Interferon alpha-2b treatment of a patient-derived human glioblastoma cell culture

Cells from a low-passage glioblastoma culture, derived from surgical tumour tissue, were treated with recombinant interferon alpha-2b at 100 units/mL for 24 hours or left untreated. Type I interferons signal through the JAK-STAT pathway to induce interferon-stimulated genes, which establish an antiviral state. Tumour cells that keep this response can become resistant to oncolytic viruses. Whole-cell proteomes were compared by label-free mass spectrometry.

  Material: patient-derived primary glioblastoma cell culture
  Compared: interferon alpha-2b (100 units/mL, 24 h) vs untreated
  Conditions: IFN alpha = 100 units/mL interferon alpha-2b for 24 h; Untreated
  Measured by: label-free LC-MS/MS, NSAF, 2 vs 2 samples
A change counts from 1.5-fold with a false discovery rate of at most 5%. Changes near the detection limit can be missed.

Of 2783 proteins tested, 4 were higher and none lower in “IFN alpha” than in “Untreated”.

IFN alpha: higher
  WARS1 Tryptophan--tRNA ligase, cytoplasmic [P23381]; 21×, 2/2 agree, q=0.0002
  SAMHD1 Deoxynucleoside triphosphate triphosphohydrolase SAMHD1 [Q9Y3Z3]; 14×, 2/2 agree, q=0.004
  STAT1 Signal transducer and activator of transcription 1-alpha/beta [P42224]; 8.2×, 2/2 agree, q=0.001
  ISG15 Ubiquitin-like protein ISG15 [P05161]; 8.1×, 2/2 agree, q=0.001

Every protein that rose significantly is an established interferon-stimulated gene product. STAT1 is the transcription factor that carries the signal, and ISG15 is a ubiquitin-like antiviral modifier. SAMHD1 restricts viral replication by depleting nucleotides, and tryptophanyl-tRNA synthetase is strongly interferon-inducible.